## Protein abundance in human MCF7 breast carcinoma cells (rows 1–247 of 6432)

MCF7 is an estrogen receptor-positive human breast adenocarcinoma line and a standard model of luminal breast cancer. Cells were cultured in DMEM with fetal bovine serum, collected subconfluent and lysed whole in hot SDS buffer for label-free shotgun proteomics, as part of a comparison of eleven human cell lines.

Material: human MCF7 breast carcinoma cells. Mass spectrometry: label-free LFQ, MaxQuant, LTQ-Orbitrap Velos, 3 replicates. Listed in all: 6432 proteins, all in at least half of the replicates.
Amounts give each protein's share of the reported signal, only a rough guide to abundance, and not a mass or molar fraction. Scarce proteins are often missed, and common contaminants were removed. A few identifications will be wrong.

{"rank": 1, "gene": "FASN", "protein name": "Fatty acid synthase", "amount (%)": 0.74}
{"rank": 2, "gene": "CLTC", "protein name": "Clathrin heavy chain 1", "amount (%)": 0.61}
{"rank": 3, "gene": "EEF2", "protein name": "Elongation factor 2", "amount (%)": 0.49}
{"rank": 4, "gene": "KRT18", "protein name": "Keratin, type I cytoskeletal 18", "amount (%)": 0.43}
{"rank": 5, "gene": "PLEC", "protein name": "Plectin", "amount (%)": 0.42}
{"rank": 6, "gene": "AHNAK", "protein name": "Neuroblast differentiation-associated protein AHNAK", "amount (%)": 0.4}
{"rank": 7, "gene": "HSP90AB1/HSP90AB3P", "protein name": "Heat shock protein HSP 90-beta", "amount (%)": 0.39}
{"rank": 8, "gene": "HSPA8", "protein name": "Heat shock cognate 71 kDa protein", "amount (%)": 0.37}
{"rank": 9, "gene": "HSP90AA1", "protein name": "Heat shock protein HSP 90-alpha", "amount (%)": 0.36}
{"rank": 10, "gene": "G6PD", "protein name": "Glucose-6-phosphate 1-dehydrogenase", "amount (%)": 0.36}
{"rank": 11, "gene": "FLNA", "protein name": "Filamin-A", "amount (%)": 0.34}
{"rank": 12, "gene": "ACTN4", "protein name": "Alpha-actinin-4", "amount (%)": 0.32}
{"rank": 13, "gene": "DYNC1H1", "protein name": "Cytoplasmic dynein 1 heavy chain 1", "amount (%)": 0.31}
{"rank": 14, "gene": "EPPK1", "protein name": "Epiplakin", "amount (%)": 0.3}
{"rank": 15, "gene": "JUP", "protein name": "cDNA FLJ60424, highly similar to Junction plakoglobin", "amount (%)": 0.3}
{"rank": 16, "gene": "TUBB4B", "protein name": "Tubulin beta-4B chain", "amount (%)": 0.3}
{"rank": 17, "gene": "AARS1", "protein name": "Alanine--tRNA ligase, cytoplasmic", "amount (%)": 0.3}
{"rank": 18, "gene": "EEF1A2", "protein name": "Elongation factor 1-alpha 2", "amount (%)": 0.3}
{"rank": 19, "gene": "NPM1", "protein name": "Nucleophosmin", "amount (%)": 0.28}
{"rank": 20, "gene": "LRPPRC", "protein name": "Leucine-rich PPR motif-containing protein, mitochondrial", "amount (%)": 0.28}
{"rank": 21, "gene": "STIP1", "protein name": "Stress-induced-phosphoprotein 1", "amount (%)": 0.27}
{"rank": 22, "gene": "EIF4A1", "protein name": "Eukaryotic initiation factor 4A-I", "amount (%)": 0.27}
{"rank": 23, "gene": "EEF1A1", "protein name": "Elongation factor 1-alpha 1", "amount (%)": 0.26}
{"rank": 24, "gene": "RPL4", "protein name": "Large ribosomal subunit protein uL4", "amount (%)": 0.25}
{"rank": 25, "gene": "HSPA5", "protein name": "Endoplasmic reticulum chaperone BiP", "amount (%)": 0.25}
{"rank": 26, "gene": "HSPA9", "protein name": "Stress-70 protein, mitochondrial", "amount (%)": 0.25}
{"rank": 27, "gene": "IQGAP1", "protein name": "Ras GTPase-activating-like protein IQGAP1", "amount (%)": 0.25}
{"rank": 28, "gene": "EIF4G1", "protein name": "Eukaryotic translation initiation factor 4 gamma 1", "amount (%)": 0.25}
{"rank": 29, "gene": "MTHFD1", "protein name": "C-1-tetrahydrofolate synthase, cytoplasmic", "amount (%)": 0.23}
{"rank": 30, "gene": "HYOU1", "protein name": "Hypoxia up-regulated protein 1", "amount (%)": 0.23}
{"rank": 31, "gene": "RPS9", "protein name": "Small ribosomal subunit protein uS4", "amount (%)": 0.22}
{"rank": 32, "gene": "ATP5F1B", "protein name": "ATP synthase F(1) complex subunit beta, mitochondrial", "amount (%)": 0.22}
{"rank": 33, "gene": "ALDOA", "protein name": "Fructose-bisphosphate aldolase A", "amount (%)": 0.22}
{"rank": 34, "gene": "CCT5", "protein name": "T-complex protein 1 subunit epsilon", "amount (%)": 0.22}
{"rank": 35, "gene": "PKM", "protein name": "Pyruvate kinase PKM", "amount (%)": 0.22}
{"rank": 36, "gene": "P4HB", "protein name": "Protein disulfide-isomerase", "amount (%)": 0.22}
{"rank": 37, "gene": "RACK1", "protein name": "Small ribosomal subunit protein RACK1", "amount (%)": 0.22}
{"rank": 38, "gene": "PDIA4", "protein name": "Protein disulfide-isomerase A4", "amount (%)": 0.21}
{"rank": 39, "gene": "EEF1G", "protein name": "Elongation factor 1-gamma", "amount (%)": 0.21}
{"rank": 40, "gene": "FKBP4", "protein name": "Peptidyl-prolyl cis-trans isomerase FKBP4", "amount (%)": 0.21}
{"rank": 41, "gene": "NCL", "protein name": "Nucleolin", "amount (%)": 0.2}
{"rank": 42, "gene": "GANAB", "protein name": "Neutral alpha-glucosidase AB", "amount (%)": 0.2}
{"rank": 43, "gene": "CCT3", "protein name": "T-complex protein 1 subunit gamma", "amount (%)": 0.2}
{"rank": 44, "gene": "HNRNPK", "protein name": "Heterogeneous nuclear ribonucleoprotein K", "amount (%)": 0.2}
{"rank": 45, "gene": "HSPA4", "protein name": "Heat shock 70 kDa protein 4", "amount (%)": 0.2}
{"rank": 46, "gene": "PGK1", "protein name": "Phosphoglycerate kinase 1", "amount (%)": 0.2}
{"rank": 47, "gene": "HSPA1", "protein name": "Heat shock 70 kDa protein 1/2", "amount (%)": 0.19}
{"rank": 48, "gene": "SNRNP200", "protein name": "U5 small nuclear ribonucleoprotein 200 kDa helicase", "amount (%)": 0.19}
{"rank": 49, "gene": "HNRNPH1", "protein name": "Heterogeneous nuclear ribonucleoprotein H", "amount (%)": 0.19}
{"rank": 50, "gene": "MYH9", "protein name": "Myosin-9", "amount (%)": 0.19}
{"rank": 51, "gene": "RPS8", "protein name": "Small ribosomal subunit protein eS8", "amount (%)": 0.19}
{"rank": 52, "gene": "NME2", "protein name": "Nucleoside diphosphate kinase B", "amount (%)": 0.19}
{"rank": 53, "gene": "SLC3A2", "protein name": "Amino acid transporter heavy chain SLC3A2", "amount (%)": 0.19}
{"rank": 54, "gene": "PRKDC", "protein name": "DNA-dependent protein kinase catalytic subunit", "amount (%)": 0.19}
{"rank": 55, "gene": "SERPINH1", "protein name": "Serpin H1", "amount (%)": 0.19}
{"rank": 56, "gene": "HSPH1", "protein name": "Heat shock protein 105 kDa", "amount (%)": 0.19}
{"rank": 57, "gene": "UBA1", "protein name": "Ubiquitin-like modifier-activating enzyme 1", "amount (%)": 0.18}
{"rank": 58, "gene": "GPI", "protein name": "Glucose-6-phosphate isomerase", "amount (%)": 0.18}
{"rank": 59, "gene": "VCP", "protein name": "Transitional endoplasmic reticulum ATPase", "amount (%)": 0.18}
{"rank": 60, "gene": "HSPB1", "protein name": "Heat shock protein beta-1", "amount (%)": 0.18}
{"rank": 61, "gene": "FBP1", "protein name": "Fructose-1,6-bisphosphatase 1", "amount (%)": 0.18}
{"rank": 62, "gene": "RPS27A", "protein name": "Ubiquitin-ribosomal protein eS31 fusion protein", "amount (%)": 0.18}
{"rank": 63, "gene": "RPL6", "protein name": "Large ribosomal subunit protein eL6", "amount (%)": 0.18}
{"rank": 64, "gene": "TKT", "protein name": "Transketolase", "amount (%)": 0.18}
{"rank": 65, "gene": "XRCC6", "protein name": "X-ray repair cross-complementing protein 6", "amount (%)": 0.18}
{"rank": 66, "gene": "GCN1", "protein name": "Stalled ribosome sensor GCN1", "amount (%)": 0.18}
{"rank": 67, "gene": "DDX5", "protein name": "Probable ATP-dependent RNA helicase DDX5", "amount (%)": 0.17}
{"rank": 68, "gene": "CAND1", "protein name": "Cullin-associated NEDD8-dissociated protein 1", "amount (%)": 0.17}
{"rank": 69, "gene": "RPL3", "protein name": "Large ribosomal subunit protein uL3", "amount (%)": 0.17}
{"rank": 70, "gene": "TUFM", "protein name": "Elongation factor Tu, mitochondrial", "amount (%)": 0.17}
{"rank": 71, "gene": "SYNCRIP", "protein name": "Heterogeneous nuclear ribonucleoprotein Q", "amount (%)": 0.17}
{"rank": 72, "gene": "RPS4X", "protein name": "Small ribosomal subunit protein eS4, X isoform", "amount (%)": 0.17}
{"rank": 73, "gene": "HSPD1", "protein name": "60 kDa heat shock protein, mitochondrial", "amount (%)": 0.17}
{"rank": 74, "gene": "MDH2", "protein name": "Malate dehydrogenase, mitochondrial", "amount (%)": 0.17}
{"rank": 75, "gene": "ASNS", "protein name": "Asparagine synthetase [glutamine-hydrolyzing]", "amount (%)": 0.17}
{"rank": 76, "gene": "RPL30", "protein name": "Large ribosomal subunit protein eL30", "amount (%)": 0.17}
{"rank": 77, "gene": "PA2G4", "protein name": "Proliferation-associated protein 2G4", "amount (%)": 0.17}
{"rank": 78, "gene": "PRPF8", "protein name": "Pre-mRNA-processing-splicing factor 8", "amount (%)": 0.17}
{"rank": 79, "gene": "ASS1", "protein name": "Argininosuccinate synthase", "amount (%)": 0.16}
{"rank": 80, "gene": "ILF3", "protein name": "Interleukin enhancer-binding factor 3", "amount (%)": 0.16}
{"rank": 81, "gene": "TPI1", "protein name": "Triosephosphate isomerase", "amount (%)": 0.16}
{"rank": 82, "gene": "ANXA5", "protein name": "Annexin A5", "amount (%)": 0.16}
{"rank": 83, "gene": "RPS3A", "protein name": "Small ribosomal subunit protein eS1", "amount (%)": 0.16}
{"rank": 84, "gene": "ACTN1", "protein name": "Alpha-actinin-1", "amount (%)": 0.16}
{"rank": 85, "gene": "KPNB1", "protein name": "Importin subunit beta-1", "amount (%)": 0.16}
{"rank": 86, "gene": "MCM2", "protein name": "DNA replication licensing factor MCM2", "amount (%)": 0.16}
{"rank": 87, "gene": "TCP1", "protein name": "T-complex protein 1 subunit alpha", "amount (%)": 0.16}
{"rank": 88, "gene": "HNRNPU", "protein name": "Heterogeneous nuclear ribonucleoprotein U", "amount (%)": 0.16}
{"rank": 89, "gene": "PDIA6", "protein name": "Protein disulfide-isomerase A6", "amount (%)": 0.16}
{"rank": 90, "gene": "COPA", "protein name": "Coatomer subunit alpha", "amount (%)": 0.16}
{"rank": 91, "gene": "LMNB1", "protein name": "Lamin-B1", "amount (%)": 0.16}
{"rank": 92, "gene": "MATR3", "protein name": "Putative uncharacterized protein MATR3", "amount (%)": 0.16}
{"rank": 93, "gene": "HMGB1/HMGB1P1", "protein name": "High mobility group protein B1", "amount (%)": 0.15}
{"rank": 94, "gene": "CFL1", "protein name": "Cofilin-1", "amount (%)": 0.15}
{"rank": 95, "gene": "PARP1", "protein name": "Poly [ADP-ribose] polymerase 1", "amount (%)": 0.15}
{"rank": 96, "gene": "NONO", "protein name": "Non-POU domain-containing octamer-binding protein", "amount (%)": 0.15}
{"rank": 97, "gene": "ATP5F1A", "protein name": "ATP synthase F(1) complex subunit alpha, mitochondrial", "amount (%)": 0.15}
{"rank": 98, "gene": "CCT2", "protein name": "T-complex protein 1 subunit beta", "amount (%)": 0.14}
{"rank": 99, "gene": "ILF2", "protein name": "Interleukin enhancer-binding factor 2", "amount (%)": 0.14}
{"rank": 100, "gene": "TRAP1", "protein name": "Heat shock protein 75 kDa, mitochondrial", "amount (%)": 0.14}
{"rank": 101, "gene": "TRIM28", "protein name": "Transcription intermediary factor 1-beta", "amount (%)": 0.14}
{"rank": 102, "gene": "EIF3B", "protein name": "Eukaryotic translation initiation factor 3 subunit B", "amount (%)": 0.14}
{"rank": 103, "gene": "HNRNPC", "protein name": "Heterogeneous nuclear ribonucleoproteins C1/C2", "amount (%)": 0.14}
{"rank": 104, "gene": "GMPS", "protein name": "GMP synthase [glutamine-hydrolyzing]", "amount (%)": 0.14}
{"rank": 105, "gene": "HNRNPA3", "protein name": "Heterogeneous nuclear ribonucleoprotein A3", "amount (%)": 0.14}
{"rank": 106, "gene": "DDX21", "protein name": "Nucleolar RNA helicase 2", "amount (%)": 0.14}
{"rank": 107, "gene": "PEBP1", "protein name": "Phosphatidylethanolamine-binding protein 1", "amount (%)": 0.14}
{"rank": 108, "gene": "GDI2", "protein name": "Rab GDP dissociation inhibitor beta", "amount (%)": 0.14}
{"rank": 109, "gene": "TUBB8/TUBB8B", "protein name": "Tubulin beta-8 chain", "amount (%)": 0.14}
{"rank": 110, "gene": "KARS1", "protein name": "Lysine--tRNA ligase", "amount (%)": 0.14}
{"rank": 111, "gene": "DDB1", "protein name": "DNA damage-binding protein 1", "amount (%)": 0.14}
{"rank": 112, "gene": "HNRNPF", "protein name": "Heterogeneous nuclear ribonucleoprotein F", "amount (%)": 0.14}
{"rank": 113, "gene": "SND1", "protein name": "Staphylococcal nuclease domain-containing protein 1", "amount (%)": 0.13}
{"rank": 114, "gene": "MCM4", "protein name": "DNA replication licensing factor MCM4", "amount (%)": 0.13}
{"rank": 115, "gene": "PAICS", "protein name": "Bifunctional phosphoribosylaminoimidazole carboxylase/phosphoribosylaminoimidazole succinocarboxamide synthetase", "amount (%)": 0.13}
{"rank": 116, "gene": "RPN1", "protein name": "Dolichyl-diphosphooligosaccharide--protein glycosyltransferase subunit 1", "amount (%)": 0.13}
{"rank": 117, "gene": "PSMA6", "protein name": "Proteasome subunit alpha type-6", "amount (%)": 0.13}
{"rank": 118, "gene": "ACO2", "protein name": "Aconitate hydratase, mitochondrial", "amount (%)": 0.13}
{"rank": 119, "gene": "RPS2", "protein name": "Small ribosomal subunit protein uS5", "amount (%)": 0.13}
{"rank": 120, "gene": "PRPF19", "protein name": "Pre-mRNA-processing factor 19", "amount (%)": 0.12}
{"rank": 121, "gene": "PSMC2", "protein name": "26S proteasome regulatory subunit 7", "amount (%)": 0.12}
{"rank": 122, "gene": "GAPDH", "protein name": "Glyceraldehyde-3-phosphate dehydrogenase", "amount (%)": 0.12}
{"rank": 123, "gene": "PPIB", "protein name": "Peptidyl-prolyl cis-trans isomerase B", "amount (%)": 0.12}
{"rank": 124, "gene": "RPL10A", "protein name": "Large ribosomal subunit protein uL1", "amount (%)": 0.12}
{"rank": 125, "gene": "SSB", "protein name": "Lupus La protein", "amount (%)": 0.12}
{"rank": 126, "gene": "HDLBP", "protein name": "Vigilin", "amount (%)": 0.12}
{"rank": 127, "gene": "PSMD13", "protein name": "26S proteasome non-ATPase regulatory subunit 13", "amount (%)": 0.12}
{"rank": 128, "gene": "H4C1", "protein name": "Histone H4", "amount (%)": 0.12}
{"rank": 129, "gene": "HNRNPL", "protein name": "Heterogeneous nuclear ribonucleoprotein L", "amount (%)": 0.12}
{"rank": 130, "gene": "TARS1", "protein name": "Threonine--tRNA ligase 1, cytoplasmic", "amount (%)": 0.12}
{"rank": 131, "gene": "RTCB", "protein name": "RNA-splicing ligase RtcB homolog", "amount (%)": 0.12}
{"rank": 132, "gene": "DHX15", "protein name": "ATP-dependent RNA helicase DHX15", "amount (%)": 0.12}
{"rank": 133, "gene": "TRIP6", "protein name": "Thyroid receptor-interacting protein 6", "amount (%)": 0.12}
{"rank": 134, "gene": "CSDE1", "protein name": "Cold shock domain-containing protein E1", "amount (%)": 0.12}
{"rank": 135, "gene": "CCT8", "protein name": "T-complex protein 1 subunit theta", "amount (%)": 0.12}
{"rank": 136, "gene": "PSMD2", "protein name": "26S proteasome non-ATPase regulatory subunit 2", "amount (%)": 0.11}
{"rank": 137, "gene": "FEN1", "protein name": "Flap endonuclease 1", "amount (%)": 0.11}
{"rank": 138, "gene": "BANF1", "protein name": "Barrier-to-autointegration factor", "amount (%)": 0.11}
{"rank": 139, "gene": "LMNA", "protein name": "Prelamin-A/C", "amount (%)": 0.11}
{"rank": 140, "gene": "PRKCSH", "protein name": "Glucosidase 2 subunit beta", "amount (%)": 0.11}
{"rank": 141, "gene": "DDX1", "protein name": "ATP-dependent RNA helicase DDX1", "amount (%)": 0.11}
{"rank": 142, "gene": "PFN1", "protein name": "Profilin-1", "amount (%)": 0.11}
{"rank": 143, "gene": "COPB2", "protein name": "Coatomer subunit beta'", "amount (%)": 0.11}
{"rank": 144, "gene": "PRDX2", "protein name": "Peroxiredoxin-2", "amount (%)": 0.11}
{"rank": 145, "gene": "PPP2R1A", "protein name": "Serine/threonine-protein phosphatase 2A 65 kDa regulatory subunit A alpha isoform", "amount (%)": 0.11}
{"rank": 146, "gene": "PUF60", "protein name": "Poly(U)-binding-splicing factor PUF60", "amount (%)": 0.11}
{"rank": 147, "gene": "PABPC1/PABPC3", "protein name": "Polyadenylate-binding protein 1", "amount (%)": 0.11}
{"rank": 148, "gene": "CANX", "protein name": "Calnexin", "amount (%)": 0.11}
{"rank": 149, "gene": "EIF5A/EIF5AL1", "protein name": "Eukaryotic translation initiation factor 5A-1", "amount (%)": 0.11}
{"rank": 150, "gene": "EIF3A", "protein name": "Eukaryotic translation initiation factor 3 subunit A", "amount (%)": 0.11}
{"rank": 151, "gene": "GOT2", "protein name": "Aspartate aminotransferase, mitochondrial", "amount (%)": 0.11}
{"rank": 152, "gene": "RPS11", "protein name": "Small ribosomal subunit protein uS17", "amount (%)": 0.11}
{"rank": 153, "gene": "HADHA", "protein name": "Trifunctional enzyme subunit alpha, mitochondrial", "amount (%)": 0.11}
{"rank": 154, "gene": "PCMT1", "protein name": "Protein-L-isoaspartate(D-aspartate) O-methyltransferase", "amount (%)": 0.11}
{"rank": 155, "gene": "EPRS1", "protein name": "Bifunctional glutamate/proline--tRNA ligase", "amount (%)": 0.11}
{"rank": 156, "gene": "RARS1", "protein name": "Arginine--tRNA ligase, cytoplasmic", "amount (%)": 0.11}
{"rank": 157, "gene": "PPP1CA", "protein name": "Serine/threonine-protein phosphatase PP1-alpha catalytic subunit", "amount (%)": 0.11}
{"rank": 158, "gene": "PRDX6", "protein name": "Peroxiredoxin-6", "amount (%)": 0.11}
{"rank": 159, "gene": "ALDH18A1", "protein name": "Delta-1-pyrroline-5-carboxylate synthase", "amount (%)": 0.1}
{"rank": 160, "gene": "HNRNPM", "protein name": "Heterogeneous nuclear ribonucleoprotein M", "amount (%)": 0.1}
{"rank": 161, "gene": "PREX1", "protein name": "Phosphatidylinositol 3,4,5-trisphosphate-dependent Rac exchanger 1 protein", "amount (%)": 0.1}
{"rank": 162, "gene": "PDIA3", "protein name": "Protein disulfide-isomerase A3", "amount (%)": 0.1}
{"rank": 163, "gene": "HNRNPR", "protein name": "Heterogeneous nuclear ribonucleoprotein R", "amount (%)": 0.1}
{"rank": 164, "gene": "PCBP2", "protein name": "Poly(rC)-binding protein 2", "amount (%)": 0.1}
{"rank": 165, "gene": "ENO1", "protein name": "Alpha-enolase", "amount (%)": 0.1}
{"rank": 166, "gene": "CAPN1", "protein name": "Calpain-1 catalytic subunit", "amount (%)": 0.1}
{"rank": 167, "gene": "PPL", "protein name": "Periplakin", "amount (%)": 0.1}
{"rank": 168, "gene": "TALDO1", "protein name": "Transaldolase", "amount (%)": 0.1}
{"rank": 169, "gene": "RPLP1", "protein name": "Large ribosomal subunit protein P1", "amount (%)": 0.099}
{"rank": 170, "gene": "NPEPPS", "protein name": "Puromycin-sensitive aminopeptidase", "amount (%)": 0.098}
{"rank": 171, "gene": "SFPQ", "protein name": "Splicing factor, proline- and glutamine-rich", "amount (%)": 0.098}
{"rank": 172, "gene": "NANS", "protein name": "N-acetylneuraminate-9-phosphate synthase", "amount (%)": 0.098}
{"rank": 173, "gene": "ACLY", "protein name": "ATP-citrate synthase", "amount (%)": 0.097}
{"rank": 174, "gene": "EEF1D", "protein name": "Elongation factor 1-delta", "amount (%)": 0.097}
{"rank": 175, "gene": "RPS20", "protein name": "Small ribosomal subunit protein uS10", "amount (%)": 0.096}
{"rank": 176, "gene": "STT3A", "protein name": "Dolichyl-diphosphooligosaccharide--protein glycosyltransferase subunit STT3A", "amount (%)": 0.096}
{"rank": 177, "gene": "EEF1B2", "protein name": "Elongation factor 1-beta", "amount (%)": 0.096}
{"rank": 178, "gene": "DDX39A", "protein name": "ATP-dependent RNA helicase DDX39A", "amount (%)": 0.095}
{"rank": 179, "gene": "PRDX1", "protein name": "Peroxiredoxin-1", "amount (%)": 0.095}
{"rank": 180, "gene": "PYGL", "protein name": "Glycogen phosphorylase, liver form", "amount (%)": 0.095}
{"rank": 181, "gene": "TPR", "protein name": "Nucleoprotein TPR", "amount (%)": 0.095}
{"rank": 182, "gene": "PHB2", "protein name": "Prohibitin-2", "amount (%)": 0.094}
{"rank": 183, "gene": "PSMD6", "protein name": "26S proteasome non-ATPase regulatory subunit 6", "amount (%)": 0.093}
{"rank": 184, "gene": "FLNB", "protein name": "Filamin-B", "amount (%)": 0.093}
{"rank": 185, "gene": "FARSB", "protein name": "Phenylalanine--tRNA ligase beta subunit", "amount (%)": 0.093}
{"rank": 186, "gene": "ESYT1", "protein name": "Extended synaptotagmin-1", "amount (%)": 0.093}
{"rank": 187, "gene": "SHMT2", "protein name": "Serine hydroxymethyltransferase, mitochondrial", "amount (%)": 0.093}
{"rank": 188, "gene": "AIFM1", "protein name": "Apoptosis-inducing factor 1, mitochondrial", "amount (%)": 0.093}
{"rank": 189, "gene": "NAMPT", "protein name": "Nicotinamide phosphoribosyltransferase", "amount (%)": 0.093}
{"rank": 190, "gene": "ABCF2", "protein name": "ATP-binding cassette sub-family F member 2", "amount (%)": 0.092}
{"rank": 191, "gene": "RPL19", "protein name": "Large ribosomal subunit protein eL19", "amount (%)": 0.092}
{"rank": 192, "gene": "EIF5", "protein name": "Eukaryotic translation initiation factor 5", "amount (%)": 0.091}
{"rank": 193, "gene": "PPIA", "protein name": "Peptidyl-prolyl cis-trans isomerase A", "amount (%)": 0.091}
{"rank": 194, "gene": "DDX3X", "protein name": "ATP-dependent RNA helicase DDX3X", "amount (%)": 0.091}
{"rank": 195, "gene": "UQCRC2", "protein name": "Cytochrome b-c1 complex subunit 2, mitochondrial", "amount (%)": 0.091}
{"rank": 196, "gene": "COPB1", "protein name": "Coatomer subunit beta", "amount (%)": 0.091}
{"rank": 197, "gene": "H2AC11/H2AC18/H2AC20/…", "protein name": "Histone H2A type 1", "amount (%)": 0.091}
{"rank": 198, "gene": "HARS1", "protein name": "Histidine--tRNA ligase, cytoplasmic", "amount (%)": 0.09}
{"rank": 199, "gene": "NAT10", "protein name": "RNA cytidine acetyltransferase", "amount (%)": 0.09}
{"rank": 200, "gene": "H2BC4/H2BC14", "protein name": "Histone H2B type 1-C/E/F/G/I", "amount (%)": 0.09}
{"rank": 201, "gene": "HNRNPUL2", "protein name": "Heterogeneous nuclear ribonucleoprotein U-like protein 2", "amount (%)": 0.09}
{"rank": 202, "gene": "IMPDH2", "protein name": "Inosine-5'-monophosphate dehydrogenase 2", "amount (%)": 0.09}
{"rank": 203, "gene": "ATP2A2", "protein name": "Sarcoplasmic/endoplasmic reticulum calcium ATPase 2", "amount (%)": 0.089}
{"rank": 204, "gene": "VARS1", "protein name": "Valine--tRNA ligase", "amount (%)": 0.089}
{"rank": 205, "gene": "TOP1", "protein name": "DNA topoisomerase 1", "amount (%)": 0.088}
{"rank": 206, "gene": "YWHAQ", "protein name": "14-3-3 protein theta", "amount (%)": 0.088}
{"rank": 207, "gene": "XPO1", "protein name": "Exportin-1", "amount (%)": 0.088}
{"rank": 208, "gene": "AHCY", "protein name": "Adenosylhomocysteinase", "amount (%)": 0.088}
{"rank": 209, "gene": "DHX9", "protein name": "ATP-dependent RNA helicase A", "amount (%)": 0.088}
{"rank": 210, "gene": "TFRC", "protein name": "Transferrin receptor protein 1", "amount (%)": 0.088}
{"rank": 211, "gene": "MCM3", "protein name": "DNA replication licensing factor MCM3", "amount (%)": 0.087}
{"rank": 212, "gene": "PTBP1", "protein name": "Polypyrimidine tract-binding protein 1", "amount (%)": 0.087}
{"rank": 213, "gene": "GART", "protein name": "Trifunctional purine biosynthetic protein adenosine-3", "amount (%)": 0.087}
{"rank": 214, "gene": "YARS1", "protein name": "Tyrosine--tRNA ligase, cytoplasmic", "amount (%)": 0.087}
{"rank": 215, "gene": "COMT", "protein name": "Catechol O-methyltransferase", "amount (%)": 0.087}
{"rank": 216, "gene": "HK1", "protein name": "Hexokinase-1", "amount (%)": 0.087}
{"rank": 217, "gene": "PHB1", "protein name": "Prohibitin 1", "amount (%)": 0.086}
{"rank": 218, "gene": "UGDH", "protein name": "UDP-glucose 6-dehydrogenase", "amount (%)": 0.086}
{"rank": 219, "gene": "RPS28", "protein name": "Small ribosomal subunit protein eS28", "amount (%)": 0.086}
{"rank": 220, "gene": "PPP2CB", "protein name": "Serine/threonine-protein phosphatase 2A catalytic subunit beta isoform", "amount (%)": 0.086}
{"rank": 221, "gene": "HSP90B1", "protein name": "Endoplasmin", "amount (%)": 0.086}
{"rank": 222, "gene": "CSE1L", "protein name": "Exportin-2", "amount (%)": 0.086}
{"rank": 223, "gene": "EFTUD2", "protein name": "116 kDa U5 small nuclear ribonucleoprotein component", "amount (%)": 0.085}
{"rank": 224, "gene": "IMMT", "protein name": "MICOS complex subunit MIC60", "amount (%)": 0.085}
{"rank": 225, "gene": "LMAN2", "protein name": "Vesicular integral-membrane protein VIP36", "amount (%)": 0.085}
{"rank": 226, "gene": "RPSA", "protein name": "Small ribosomal subunit protein uS2", "amount (%)": 0.084}
{"rank": 227, "gene": "OLA1", "protein name": "Obg-like ATPase 1", "amount (%)": 0.084}
{"rank": 228, "gene": "SLC25A24", "protein name": "Mitochondrial adenyl nucleotide antiporter SLC25A24", "amount (%)": 0.084}
{"rank": 229, "gene": "HDAC1", "protein name": "Histone deacetylase 1", "amount (%)": 0.083}
{"rank": 230, "gene": "PSMA7", "protein name": "Proteasome subunit alpha type-7", "amount (%)": 0.083}
{"rank": 231, "gene": "CHD4", "protein name": "Chromodomain-helicase-DNA-binding protein 4", "amount (%)": 0.082}
{"rank": 232, "gene": "PSME1", "protein name": "Proteasome activator complex subunit 1", "amount (%)": 0.082}
{"rank": 233, "gene": "PSMD11", "protein name": "26S proteasome non-ATPase regulatory subunit 11", "amount (%)": 0.082}
{"rank": 234, "gene": "EIF3I", "protein name": "Eukaryotic translation initiation factor 3 subunit I", "amount (%)": 0.082}
{"rank": 235, "gene": "LRRC59", "protein name": "Leucine-rich repeat-containing protein 59", "amount (%)": 0.081}
{"rank": 236, "gene": "SARS1", "protein name": "Serine--tRNA ligase, cytoplasmic", "amount (%)": 0.081}
{"rank": 237, "gene": "GNPNAT1", "protein name": "Glucosamine 6-phosphate N-acetyltransferase", "amount (%)": 0.081}
{"rank": 238, "gene": "GTF2I", "protein name": "General transcription factor II-I", "amount (%)": 0.081}
{"rank": 239, "gene": "PSMA5", "protein name": "Proteasome subunit alpha type-5", "amount (%)": 0.08}
{"rank": 240, "gene": "PSMA4", "protein name": "Proteasome subunit alpha type-4", "amount (%)": 0.08}
{"rank": 241, "gene": "MCM6", "protein name": "DNA replication licensing factor MCM6", "amount (%)": 0.08}
{"rank": 242, "gene": "CALR", "protein name": "Calreticulin", "amount (%)": 0.08}
{"rank": 243, "gene": "ANXA6", "protein name": "Annexin A6, isoform CRA_c", "amount (%)": 0.079}
{"rank": 244, "gene": "SPTAN1", "protein name": "Spectrin alpha chain, non-erythrocytic 1", "amount (%)": 0.079}
{"rank": 245, "gene": "PSMD3", "protein name": "26S proteasome non-ATPase regulatory subunit 3", "amount (%)": 0.079}
{"rank": 246, "gene": "HDGF", "protein name": "Hepatoma-derived growth factor", "amount (%)": 0.079}
{"rank": 247, "gene": "BLVRB", "protein name": "Flavin reductase (NADPH)", "amount (%)": 0.078}

Epithelial structural proteins feature near the top, including keratin 18, epiplakin, plakoglobin and plectin, in keeping with a luminal epithelial origin. Fatty acid synthase is the highest-ranked protein.